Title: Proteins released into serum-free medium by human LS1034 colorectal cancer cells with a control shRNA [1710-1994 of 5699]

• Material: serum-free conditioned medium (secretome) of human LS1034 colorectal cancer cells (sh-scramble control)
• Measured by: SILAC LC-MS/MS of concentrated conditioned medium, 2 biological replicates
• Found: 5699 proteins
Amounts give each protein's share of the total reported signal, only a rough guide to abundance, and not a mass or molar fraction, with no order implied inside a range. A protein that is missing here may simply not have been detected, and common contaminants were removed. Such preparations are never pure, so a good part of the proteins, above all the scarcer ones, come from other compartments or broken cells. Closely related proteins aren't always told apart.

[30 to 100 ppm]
• ABCB1 – ATP-dependent translocase ABCB1 [P08183]; usual location: cell membrane and apical cell membrane
• ACAT1 – Acetyl-CoA acetyltransferase, mitochondrial [P24752]; usual location: mitochondrion
• ACE2 – Angiotensin-converting enzyme 2 [Q9BYF1]; usual location: secreted and cell membrane
• AGO1 – Protein argonaute-1 [Q9UL18]; usual location: cytoplasm and p-body
• AGTPBP1 – Cytosolic carboxypeptidase 1 [Q9UPW5]; usual location: cytoplasm and cytosol
• AKAP9 – A-kinase anchor protein 9 [Q99996]; usual location: Golgi and cytoplasm
• ANP32E – Acidic leucine-rich nuclear phosphoprotein 32 family member E [Q9BTT0]; usual location: cytoplasm and nucleus
• AP2A2 – AP-2 complex subunit alpha-2 [O94973]; usual location: cell membrane and membrane
• AP3M1 – AP-3 complex subunit mu-1 [Q9Y2T2]; usual location: Golgi and cytoplasmic vesicle membrane
• APRT – Adenine phosphoribosyltransferase [P07741]; usual location: cytoplasm
• ARPP19 – cAMP-regulated phosphoprotein 19 [P56211]; usual location: cytoplasm
• ATP6AP2 – Renin receptor [O75787]; usual location: endoplasmic reticulum and lysosome
• BST2 – Bone marrow stromal antigen 2 [Q10589]; usual location: Golgi and cell membrane
• BTF3L4 – Transcription factor BTF3 homolog 4 [Q96K17]
• BZW1 – eIF5-mimic protein 2 [Q7L1Q6]
• CASP8 – Caspase-8 [Q14790]; usual location: cytoplasm and nucleus
• CEBPZ – CCAAT/enhancer-binding protein zeta [Q03701]; usual location: nucleus
• CHCHD4 – Mitochondrial intermembrane space import and assembly protein 40 [Q8N4Q1]; usual location: mitochondrion
• CLINT1 – Clathrin interactor 1 [Q14677]; usual location: cytoplasm and perinuclear region
• CNBP – CCHC-type zinc finger nucleic acid binding protein [P62633]; usual location: nucleus and cytoplasm
• COPS7A – COP9 signalosome complex subunit 7a [Q9UBW8]; usual location: cytoplasm and nucleus
• CORO1A – Coronin-1A [P31146]; usual location: cytoplasm and cytoskeleton
• CPE – Carboxypeptidase E [P16870]; usual location: cytoplasmic vesicle and secretory vesicle
• CPSF7 – Cleavage and polyadenylation specificity factor subunit 7 [Q8N684]; usual location: nucleus and cytoplasm
• CRYZL1 – Quinone oxidoreductase-like protein 1 [O95825]; usual location: early endosome
• CSNK2A2 – Casein kinase II subunit alpha' [P19784]; usual location: nucleus and cytoplasm
• CTH – Cystathionine gamma-lyase [P32929]; usual location: cytoplasm
• CWC15 – Spliceosome-associated protein CWC15 homolog [Q9P013]; usual location: nucleus
• CWC27 – Spliceosome-associated protein CWC27 homolog [Q6UX04]; usual location: nucleus
• CWF19L1 – CWF19-like protein 1 [Q69YN2]
• CYB5B – Cytochrome b5 type B [O43169]; usual location: mitochondrion
• DCBLD1 – Discoidin, CUB and LCCL domain-containing protein 1 [Q8N8Z6]; usual location: membrane
• DDX3X – ATP-dependent RNA helicase DDX3X [O00571]; usual location: cell membrane and nucleus
• DIP2B – Disco-interacting protein 2 homolog B [Q9P265]; usual location: cell projection and dendrite
• DLGAP4 – Disks large-associated protein 4 [Q9Y2H0]; usual location: membrane
• ECPAS – Proteasome adapter and scaffold protein ECM29 [Q5VYK3]; usual location: endoplasmic reticulum and endosome
• ECT2L – Epithelial cell-transforming sequence 2 oncogene-like [Q008S8]
• EIF2S2 – Eukaryotic translation initiation factor 2 subunit 2 [P20042]; usual location: cytoplasm and cytosol
• EIF3K – Eukaryotic translation initiation factor 3 subunit K [Q9UBQ5]; usual location: nucleus and cytoplasm
• EIF4H – Eukaryotic translation initiation factor 4H [Q15056]; usual location: cytoplasm and perinuclear region
• ENTREP2 – Protein ENTREP2 [O60320]; usual location: membrane
• ERC1 – ELKS/Rab6-interacting/CAST family member 1 [Q8IUD2]; usual location: cytoplasm and cytoskeleton
• F10 – Coagulation factor X [P00742]; usual location: secreted
• FAF1 – FAS-associated factor 1 [Q9UNN5]; usual location: nucleus
• FANCI – Fanconi anemia group I protein [Q9NVI1]; usual location: nucleus and cytoplasm
• FKBP10 – Peptidyl-prolyl cis-trans isomerase FKBP10 [Q96AY3]; usual location: endoplasmic reticulum
• FKBP9 – Peptidyl-prolyl cis-trans isomerase FKBP9 [O95302]; usual location: endoplasmic reticulum
• FUBP3 – Far upstream element-binding protein 3 [Q96I24]; usual location: nucleus
• GALNT4 – Polypeptide N-acetylgalactosaminyltransferase 4 [Q8N4A0]; usual location: Golgi
• GATD3 – Glutamine amidotransferase-like class 1 domain-containing protein 3, mitochondrial [P0DPI2]; usual location: mitochondrion
• GCC2 – GRIP and coiled-coil domain-containing protein 2 [Q8IWJ2]; usual location: cytoplasm and Golgi
• GPA33 – Cell surface A33 antigen [Q99795]; usual location: membrane
• H3-7 – Histone H3-7 [Q5TEC6]; usual location: nucleus and chromosome
• HINT2 – Adenosine 5'-monophosphoramidase HINT2 [Q9BX68]; usual location: mitochondrion
• IAH1 – Isoamyl acetate-hydrolyzing esterase 1 homolog [Q2TAA2]
• IDUA – Alpha-L-iduronidase [P35475]; usual location: lysosome
• IFI30 – Gamma-interferon-inducible lysosomal thiol reductase [P13284]; usual location: secreted and lysosome
• INTS13 – Integrator complex subunit 13 [Q9NVM9]; usual location: nucleus and cytoplasm
• IQCA1 – Dynein regulatory complex protein 11 [Q86XH1]; usual location: cytoplasm and cytoskeleton
• ITGA3 – Integrin alpha-3 [P26006]; usual location: cell membrane and cell projection
• KLC1 – Kinesin light chain 1 [Q07866]; usual location: cell projection and growth cone
• KPNA3 – Importin subunit alpha-4 [O00505]; usual location: cytoplasm and nucleus
• LANCL2 – LanC-like protein 2 [Q9NS86]; usual location: nucleus and cytoplasm
• LBR – Delta(14)-sterol reductase LBR [Q14739]; usual location: nucleus and endoplasmic reticulum
• LCN2 – Neutrophil gelatinase-associated lipocalin [P80188]; usual location: secreted and cytoplasmic granule lumen
• LXN – Latexin [Q9BS40]; usual location: cytoplasm
• MCM7 – DNA replication licensing factor MCM7 [P33993]; usual location: nucleus and chromosome
• MCMBP – Mini-chromosome maintenance complex-binding protein [Q9BTE3]; usual location: nucleus
• MYH14 – Myosin-14 [Q7Z406]
• NAA50 – N-alpha-acetyltransferase 50 [Q9GZZ1]; usual location: cytoplasm and nucleus
• NAXD – ATP-dependent (S)-NAD(P)H-hydrate dehydratase [Q8IW45]; usual location: mitochondrion
• NISCH – Nischarin [Q9Y2I1]; usual location: cell membrane and cytoplasm
• NOTUM – Palmitoleoyl-protein carboxylesterase NOTUM [Q6P988]; usual location: secreted
• NT5C2 – Cytosolic purine 5'-nucleotidase [P49902]; usual location: cytoplasm and cytosol
• NUB1 – NEDD8 ultimate buster 1 [Q9Y5A7]; usual location: nucleus
• NUDT15 – Nucleotide triphosphate diphosphatase NUDT15 [Q9NV35]
• NUP210 – Nuclear pore membrane glycoprotein 210 [Q8TEM1]; usual location: nucleus and nuclear pore complex
• NXN – Nucleoredoxin [Q6DKJ4]; usual location: cytoplasm and cytosol
• OGA – Protein O-GlcNAcase [O60502]; usual location: nucleus and cytoplasm
• OGFOD3 – 2-oxoglutarate and iron-dependent oxygenase domain-containing protein 3 [Q6PK18]; usual location: membrane
• PAAF1 – Proteasomal ATPase-associated factor 1 [Q9BRP4]
• PDCD10 – Programmed cell death protein 10 [Q9BUL8]; usual location: cytoplasm and Golgi
• PDCD6 – Programmed cell death protein 6 [O75340]; usual location: endoplasmic reticulum and cytoplasmic vesicle
• PDZD11 – PDZ domain-containing protein 11 [Q5EBL8]; usual location: secreted and cytoplasm
• PFKL – ATP-dependent 6-phosphofructokinase, liver type [P17858]; usual location: cytoplasm
• PHF6 – PHD finger protein 6 [Q8IWS0]; usual location: nucleus and nucleolus
• PM20D2 – Xaa-Arg dipeptidase [Q8IYS1]
• POLR1C – DNA-directed RNA polymerases I and III subunit RPAC1 [O15160]; usual location: nucleus and nucleolus
• POLR2G – DNA-directed RNA polymerase II subunit RPB7 [P62487]; usual location: nucleus
• PPCS – Phosphopantothenate--cysteine ligase [Q9HAB8]
• PPP1CB – Serine/threonine-protein phosphatase PP1-beta catalytic subunit [P62140]; usual location: cytoplasm and nucleus
• PPT1 – Palmitoyl-protein thioesterase 1 [P50897]; usual location: lysosome and secreted
• PPWD1 – Peptidylprolyl isomerase domain and WD repeat-containing protein 1 [Q96BP3]; usual location: nucleus
• PRKDC – DNA-dependent protein kinase catalytic subunit [P78527]; usual location: nucleus and nucleolus
• PRPF8 – Pre-mRNA-processing-splicing factor 8 [Q6P2Q9]; usual location: nucleus
• PSMG4 – Proteasome assembly chaperone 4 [Q5JS54]
• PTPN23 – Tyrosine-protein phosphatase non-receptor type 23 [Q9H3S7]; usual location: nucleus and cytoplasm
• PTPN9 – Tyrosine-protein phosphatase non-receptor type 9 [P43378]; usual location: cytoplasm
• RAB1B – Ras-related protein Rab-1B [Q9H0U4]; usual location: cytoplasm and membrane
• RALB – Ras-related protein Ral-B [P11234]; usual location: cell membrane and midbody
• RANBP2 – E3 SUMO-protein ligase RanBP2 [P49792]; usual location: nucleus and nuclear pore complex
• RCOR1 – REST corepressor 1 [Q9UKL0]; usual location: nucleus
• RIDA – 2-iminobutanoate/2-iminopropanoate deaminase [P52758]; usual location: cytoplasm and nucleus
• RNASE6 – Ribonuclease K6 [Q93091]; usual location: secreted and lysosome
• RP2 – Protein XRP2 [O75695]; usual location: cell membrane and cell projection
• RPA3 – Replication protein A 14 kDa subunit [P35244]; usual location: nucleus
• RPAP3 – RNA polymerase II-associated protein 3 [Q9H6T3]
• RPN2 – Dolichyl-diphosphooligosaccharide--protein glycosyltransferase subunit 2 [P04844]; usual location: endoplasmic reticulum
• RPS15A – Small ribosomal subunit protein uS8 [P62244]; usual location: cytoplasm and nucleus
• RPS16 – Small ribosomal subunit protein uS9 [P62249]; usual location: cytoplasm and nucleus
• RPS17 – Small ribosomal subunit protein eS17 [P08708]; usual location: cytoplasm and nucleus
• RPS2 – Small ribosomal subunit protein uS5 [P15880]; usual location: cytoplasm and nucleus
• RPS9 – Small ribosomal subunit protein uS4 [P46781]; usual location: cytoplasm and nucleus
• RRM2B – Ribonucleoside-diphosphate reductase subunit M2 B [Q7LG56]; usual location: cytoplasm and nucleus
• RRP9 – U3 small nucleolar RNA-interacting protein 2 [O43818]; usual location: nucleus and nucleolus
• RTN3 – Reticulon-3 [O95197]; usual location: endoplasmic reticulum and Golgi
• SCAF11 – Protein SCAF11 [Q99590]; usual location: nucleus
• SCLY – Selenocysteine lyase [Q96I15]; usual location: cytoplasm and cytosol
• SDCBP2 – Syntenin-2 [Q9H190]; usual location: cytoplasm and nucleus
• SDSL – Serine dehydratase-like [Q96GA7]
• SEMA4D – Semaphorin-4D [Q92854]; usual location: cell membrane
• SEPTIN10 – Septin-10 [Q9P0V9]; usual location: cytoplasm and cytoskeleton
• SERPINB8 – Serpin B8 [P50452]; usual location: cytoplasm
• SETX – Probable helicase senataxin [Q7Z333]; usual location: nucleus and nucleoplasm
• SF3B5 – Splicing factor 3B subunit 5 [Q9BWJ5]; usual location: nucleus
• SLC33A1 – Acetyl-coenzyme A transporter 1 [O00400]; usual location: endoplasmic reticulum
• SNX1 – Sorting nexin-1 [Q13596]; usual location: endosome membrane and Golgi
• SPIN1 – Spindlin-1 [Q9Y657]; usual location: nucleus and nucleolus
• SPPL2A – Signal peptide peptidase-like 2A [Q8TCT8]; usual location: late endosome membrane and lysosome
• SRI – Sorcin [P30626]; usual location: cytoplasm and sarcoplasmic reticulum membrane
• SSNA1 – Microtubule nucleation factor SSNA1 [O43805]; usual location: nucleus and cytoplasm
• STUB1 – E3 ubiquitin-protein ligase CHIP [Q9UNE7]; usual location: cytoplasm and nucleus
• SUOX – Sulfite oxidase, mitochondrial [P51687]; usual location: mitochondrion
• TACC3 – Transforming acidic coiled-coil-containing protein 3 [Q9Y6A5]; usual location: cytoplasm and cytoskeleton
• TIMM8A – Mitochondrial import inner membrane translocase subunit Tim8 A [O60220]; usual location: mitochondrion
• TOLLIP – Toll-interacting protein [Q9H0E2]; usual location: cytoplasm and endosome
• TRIM29 – Tripartite motif-containing protein 29 [Q14134]; usual location: cytoplasm and lysosome
• TRMT112 – Multifunctional methyltransferase subunit TRM112-like protein [Q9UI30]; usual location: nucleus and nucleoplasm
• TXN2 – Thioredoxin, mitochondrial [Q99757]; usual location: mitochondrion
• UAP1 – UDP-N-acetylhexosamine pyrophosphorylase [Q16222]; usual location: cytoplasm and cytosol
• UBE2E1/UBE2E2 – Ubiquitin-conjugating enzyme E2 E1 [P51965]; usual location: nucleus
• UBE2G1 – Ubiquitin-conjugating enzyme E2 G1 [P62253]
• UBE2M – NEDD8-conjugating enzyme Ubc12 [P61081]
• UGGT1 – UDP-glucose:glycoprotein glucosyltransferase 1 [Q9NYU2]; usual location: endoplasmic reticulum
• ULBP3 – UL16-binding protein 3 [Q9BZM4]; usual location: cell membrane
• USP9X – Ubiquitin carboxyl-terminal hydrolase 9X [Q93008]; usual location: cytoplasm and cytosol
• VPS4A – Vacuolar protein sorting-associated protein 4A [Q9UN37]; usual location: late endosome membrane and midbody
• WASHC2A – WASH complex subunit 2A [Q641Q2]; usual location: early endosome membrane and cell membrane
• WBP11 – WW domain-binding protein 11 [Q9Y2W2]; usual location: nucleus and cytoplasm
• WDR48 – WD repeat-containing protein 48 [Q8TAF3]; usual location: nucleus and cytoplasm
• WDR82 – WD repeat-containing protein 82 [Q6UXN9]; usual location: nucleus and chromosome
• YARS1 – Tyrosine--tRNA ligase, cytoplasmic [P54577]; usual location: cytoplasm and nucleus
• YLPM1 – YLP motif-containing protein 1 [P49750]; usual location: nucleus
• YME1L1 – ATP-dependent zinc metalloprotease YME1L1 [Q96TA2]; usual location: mitochondrion
• ZNRD2 – Protein ZNRD2 [O60232]; usual location: cytoplasm
• ZZEF1 – Zinc finger ZZ-type and EF-hand domain-containing protein 1 [O43149]

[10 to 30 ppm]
• AAGAB – Alpha- and gamma-adaptin-binding protein p34 [Q6PD74]; usual location: cytoplasm and cytosol
• ACVR1B – Activin receptor type-1B [P36896]; usual location: cell membrane
• AGFG1 – Arf-GAP domain and FG repeat-containing protein 1 [P52594]; usual location: nucleus and cytoplasmic vesicle
• AKR7A2 – Aflatoxin B1 aldehyde reductase member 2 [O43488]; usual location: mitochondrion and Golgi
• ALPG – Alkaline phosphatase, germ cell type [P10696]; usual location: cell membrane
• AP2S1 – AP-2 complex subunit sigma [P53680]; usual location: cell membrane and membrane
• ARHGAP12 – Rho GTPase-activating protein 12 [Q8IWW6]
• ARIH2 – E3 ubiquitin-protein ligase ARIH2 [O95376]; usual location: nucleus and cytoplasm
• ARRB1 – Beta-arrestin-1 [P49407]; usual location: cytoplasm and nucleus
• ATP1B1 – Sodium/potassium-transporting ATPase subunit beta-1 [P05026]; usual location: cell membrane and apical cell membrane
• ATP5F1B – ATP synthase F(1) complex subunit beta, mitochondrial [P06576]; usual location: mitochondrion
• B3GALT6 – Beta-1,3-galactosyltransferase 6 [Q96L58]; usual location: Golgi
• BAMBI – BMP and activin membrane-bound inhibitor homolog [Q13145]; usual location: membrane
• BRCC3 – Lys-63-specific deubiquitinase BRCC36 [P46736]; usual location: nucleus and cytoplasm
• C1orf198 – Uncharacterized protein C1orf198 [Q9H425]; usual location: cytoplasm
• CCDC124 – Coiled-coil domain-containing protein 124 [Q96CT7]; usual location: cytoplasm and cytoskeleton
• CCDC6 – Coiled-coil domain-containing protein 6 [Q16204]; usual location: cytoplasm and cytoskeleton
• CCNK – Cyclin-K [O75909]; usual location: nucleus
• CDK18 – Cyclin-dependent kinase 18 [Q07002]
• CDK2 – Cyclin-dependent kinase 2 [P24941]; usual location: cytoplasm and cytoskeleton
• CEACAM1 – Cell adhesion molecule CEACAM1 [P13688]; usual location: cell membrane and lateral cell membrane
• CEMIP2 – Cell surface hyaluronidase CEMIP2 [Q9UHN6]; usual location: cell membrane
• CHAC2 – Glutathione-specific gamma-glutamylcyclotransferase 2 [Q8WUX2]; usual location: cytoplasm and cytosol
• COL1A2 – Collagen alpha-2(I) chain [P08123]; usual location: secreted and extracellular space
• COPS8 – COP9 signalosome complex subunit 8 [Q99627]; usual location: cytoplasm and nucleus
• CPD – Carboxypeptidase D [O75976]; usual location: cell membrane
• CRIP1 – Cysteine-rich protein 1 [P50238]
• CSNK1A1/CSNK1A1L – Casein kinase I isoform alpha [P48729]; usual location: cytoplasm and cytoskeleton
• CUL4B – Cullin-4B [Q13620]; usual location: cytoplasm and nucleus
• DHPS – Deoxyhypusine synthase [P49366]
• DIAPH1 – Protein diaphanous homolog 1 [O60610]; usual location: cell membrane and cell projection
• DLG3 – Disks large homolog 3 [Q92796]
• DNAJC13 – DnaJ homolog subfamily C member 13 [O75165]; usual location: early endosome and early endosome membrane
• DTX3L – E3 ubiquitin-protein ligase DTX3L [Q8TDB6]; usual location: cytoplasm and nucleus
• DUSP23 – Dual specificity protein phosphatase 23 [Q9BVJ7]; usual location: cytoplasm and cytosol
• EGFR – Epidermal growth factor receptor [P00533]; usual location: cell membrane and endoplasmic reticulum
• EIF4EBP2 – Eukaryotic translation initiation factor 4E-binding protein 2 [Q13542]; usual location: cytoplasm and nucleus
• EMC10 – ER membrane protein complex subunit 10 [Q5UCC4]; usual location: endoplasmic reticulum and secreted
• ESYT1 – Extended synaptotagmin-1 [Q9BSJ8]; usual location: endoplasmic reticulum and cell membrane
• ETFA – Electron transfer flavoprotein subunit alpha, mitochondrial [P13804]; usual location: mitochondrion
• EXTL2 – Exostosin-like 2 [Q9UBQ6]; usual location: endoplasmic reticulum and secreted
• FCGRT – IgG receptor FcRn large subunit p51 [P55899]; usual location: cell membrane and endosome membrane
• GABARAP – Gamma-aminobutyric acid receptor-associated protein [O95166]; usual location: cytoplasmic vesicle and autophagosome membrane
• GALE – UDP-glucose 4-epimerase [Q14376]
• GBA1 – Lysosomal acid glucosylceramidase [P04062]; usual location: lysosome
• GET3 – ATPase GET3 [A5PJI5]; usual location: cytoplasm and endoplasmic reticulum
• GLCE – D-glucuronyl C5-epimerase [O94923]; usual location: Golgi
• GNPDA2 – Glucosamine-6-phosphate deaminase 2 [Q8TDQ7]; usual location: cytoplasm
• GOLGA3 – Golgin subfamily A member 3 [Q08378]; usual location: cytoplasm and Golgi
• GRWD1 – Glutamate-rich WD repeat-containing protein 1 [Q9BQ67]; usual location: nucleus and nucleolus
• GUK1 – Guanylate kinase [Q16774]; usual location: photoreceptor inner segment and cytoplasm
• HSPBP1 – Hsp70-binding protein 1 [Q9NZL4]
• IFI35 – Interferon-induced 35 kDa protein [P80217]; usual location: cytoplasm and nucleus
• IL18 – Interleukin-18 [Q14116]; usual location: cytoplasm and cytosol
• ISG20 – Interferon-stimulated gene 20 kDa protein [Q96AZ6]; usual location: nucleus and nucleolus
• LAMTOR1 – Ragulator complex protein LAMTOR1 [Q6IAA8]; usual location: lysosome and late endosome membrane
• LMAN1 – Protein ERGIC-53 [P49257]; usual location: endoplasmic reticulum and Golgi
• LPP – Lipoma-preferred partner [Q93052]; usual location: nucleus and cytoplasm
• LRBA – Lipopolysaccharide-responsive and beige-like anchor protein [P50851]; usual location: cell membrane and endoplasmic reticulum
• LRRC20 – Leucine-rich repeat-containing protein 20 [Q8TCA0]
• LSM1 – U6 snRNA-associated Sm-like protein LSm1 [O15116]; usual location: cytoplasm and p-body
• MARS1 – Methionine--tRNA ligase, cytoplasmic [P56192]; usual location: cytoplasm and cytosol
• MROH1 – Maestro heat-like repeat-containing protein family member 1 [Q8NDA8]; usual location: lysosome
• MSI2 – RNA-binding protein Musashi homolog 2 [Q96DH6]; usual location: cytoplasm
• MST1R – Macrophage-stimulating protein receptor [Q04912]; usual location: membrane
• MYLK – Myosin light chain kinase, smooth muscle [Q15746]; usual location: cytoplasm and cell projection
• NANP – N-acylneuraminate-9-phosphatase [Q8TBE9]
• NAPA – Alpha-soluble NSF attachment protein [P54920]; usual location: cell membrane
• NBN – Nibrin [O60934]; usual location: nucleus and chromosome
• NCAPD2 – Condensin complex subunit 1 [Q15021]; usual location: nucleus and cytoplasm
• NCOA5 – Nuclear receptor coactivator 5 [Q9HCD5]; usual location: nucleus
• NENF – Neudesin [Q9UMX5]; usual location: secreted and extracellular space
• NES – Nestin [P48681]
• NOP2 – 28S rRNA (cytosine(4447)-C(5))-methyltransferase [P46087]; usual location: nucleus and nucleolus
• NSUN2 – RNA cytosine C(5)-methyltransferase NSUN2 [Q08J23]; usual location: nucleus and nucleolus
• PBK – Lymphokine-activated killer T-cell-originated protein kinase [Q96KB5]
• PCSK6 – Proprotein convertase subtilisin/kexin type 6 [P29122]; usual location: secreted and endoplasmic reticulum
• PDE6D – Retinal rod rhodopsin-sensitive cGMP 3',5'-cyclic phosphodiesterase subunit delta [O43924]; usual location: cytoplasm and cytosol
• PEX1 – Peroxisomal ATPase PEX1 [O43933]; usual location: cytoplasm and cytosol
• PLAA – Phospholipase A-2-activating protein [Q9Y263]; usual location: nucleus and cytoplasm
• PLXNA1 – Plexin-A1 [Q9UIW2]; usual location: cell membrane
• PNN – Pinin [Q9H307]; usual location: nucleus and cell junction
• POLR1G – DNA-directed RNA polymerase I subunit RPA34 [O15446]; usual location: nucleus and nucleolus
• POMP – Proteasome maturation protein [Q9Y244]; usual location: cytoplasm and cytosol
• PUS1 – Pseudouridylate synthase 1 homolog [Q9Y606]; usual location: mitochondrion and nucleus
• PYCR3 – Pyrroline-5-carboxylate reductase 3 [Q53H96]; usual location: cytoplasm
• RABEPK – Rab9 effector protein with kelch motifs [Q7Z6M1]; usual location: cytoplasm and endosome membrane
• RALA – Ras-related protein Ral-A [P11233]; usual location: cell membrane and cleavage furrow
• RBBP6 – E3 ubiquitin-protein ligase RBBP6 [Q7Z6E9]; usual location: nucleus and nucleolus
• RPL27 – Large ribosomal subunit protein eL27 [P61353]; usual location: cytoplasm and cytosol
• RPL31 – Large ribosomal subunit protein eL31 [P62899]; usual location: cytoplasm
• RPS7 – Small ribosomal subunit protein eS7 [P62081]; usual location: cytoplasm and cytoskeleton
• RRAS – Ras-related protein R-Ras [P10301]; usual location: cell membrane
• RTCA – RNA 3'-terminal phosphate cyclase [O00442]; usual location: nucleus and nucleoplasm
• RTN4RL2 – Reticulon-4 receptor-like 2 [Q86UN3]; usual location: cell membrane and membrane raft
• SART1 – U4/U6.U5 tri-snRNP-associated protein 1 [O43290]; usual location: nucleus
• SART3 – Spliceosome associated factor 3, U4/U6 recycling protein [Q15020]; usual location: nucleus and nucleoplasm
• SCRN3 – Secernin-3 [Q0VDG4]
• SFTPB – Pulmonary surfactant-associated protein B [P07988]; usual location: secreted and extracellular space
• SH3GL1 – Endophilin-A2 [Q99961]; usual location: cytoplasm and early endosome membrane
• SLC4A1AP – Kanadaptin [Q9BWU0]; usual location: nucleus and cytoplasm
• SMC2 – Structural maintenance of chromosomes protein 2 [O95347]; usual location: nucleus and cytoplasm
• SMC4 – Structural maintenance of chromosomes protein 4 [Q9NTJ3]; usual location: nucleus and cytoplasm
• SMC5 – Structural maintenance of chromosomes protein 5 [Q8IY18]; usual location: nucleus and chromosome
• SORBS3 – Vinexin [O60504]; usual location: cell junction and cytoplasm
• SPON1 – Spondin-1 [Q9HCB6]; usual location: secreted and extracellular space
• SRA1 – Steroid receptor RNA activator 1 [Q9HD15]; usual location: nucleus and cytoplasm
• STAT3 – Signal transducer and activator of transcription 3 [P40763]; usual location: cytoplasm and nucleus
• STIM1 – Stromal interaction molecule 1 [Q13586]; usual location: cell membrane and endoplasmic reticulum
• SUPT6H – Transcription elongation factor SPT6 [Q7KZ85]; usual location: nucleus
• TACC1 – Transforming acidic coiled-coil-containing protein 1 [O75410]; usual location: cytoplasm and nucleus
• TBC1D22A – TBC1 domain family member 22A [Q8WUA7]
• TBC1D23 – TBC1 domain family member 23 [Q9NUY8]; usual location: Golgi and cytoplasmic vesicle
• TDP1 – Tyrosyl-DNA phosphodiesterase 1 [Q9NUW8]; usual location: nucleus and cytoplasm
• TEAD4 – Transcriptional enhancer factor TEF-3 [Q15561]; usual location: nucleus
• TICAM2/TMED7 – TIR domain-containing adapter molecule 2 [Q86XR7]; usual location: cytoplasm and Golgi
• TIMM9 – Mitochondrial import inner membrane translocase subunit Tim9 [Q9Y5J7]; usual location: mitochondrion
• TMEM106B – Transmembrane protein 106B [Q9NUM4]; usual location: late endosome membrane and lysosome
• TMF1 – TATA element modulatory factor [P82094]; usual location: cytoplasm and nucleus
• UBE2O – (E3-independent) E2 ubiquitin-conjugating enzyme [Q9C0C9]; usual location: cytoplasm and nucleus
• UBE2R2 – Ubiquitin-conjugating enzyme E2 R2 [Q712K3]
• UBL4A – Ubiquitin-like protein 4A [P11441]; usual location: cytoplasm and cytosol
• UBR4 – E3 ubiquitin-protein ligase UBR4 [Q5T4S7]; usual location: cytoplasm and cytoskeleton
• UCHL5 – Ubiquitin carboxyl-terminal hydrolase isozyme L5 [Q9Y5K5]; usual location: cytoplasm and nucleus
• UEVLD – Ubiquitin-conjugating enzyme E2 variant 3 [Q8IX04]
• VPS37B – Vacuolar protein sorting-associated protein 37B [Q9H9H4]; usual location: late endosome membrane
• YTHDF1 – YTH domain-containing family protein 1 [Q9BYJ9]; usual location: cytoplasm and p-body
• ZBTB43 – Zinc finger and BTB domain-containing protein 43 [O43298]; usual location: nucleus
• ZC3H15 – Zinc finger CCCH domain-containing protein 15 [Q8WU90]; usual location: cytoplasm and nucleus